## Triticum aestivum Uncharacterized protein (TRAES_3BF167600010CFD_c1)

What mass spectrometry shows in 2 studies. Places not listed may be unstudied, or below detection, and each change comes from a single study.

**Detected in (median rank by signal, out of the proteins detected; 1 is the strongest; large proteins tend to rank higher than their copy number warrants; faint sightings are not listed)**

* leaf — no. 440 of 4100 (1 study)

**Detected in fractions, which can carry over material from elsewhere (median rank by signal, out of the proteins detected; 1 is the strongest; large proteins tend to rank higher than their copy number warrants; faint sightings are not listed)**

* leaf, chloroplasts — no. 100 of 550 (1 study)

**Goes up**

* drought (20% PEG-6000, 8 days) vs control — leaves of hydroponically grown wheat seedlings (cultivar Leningradskaya 6) — 1.8× (n=3)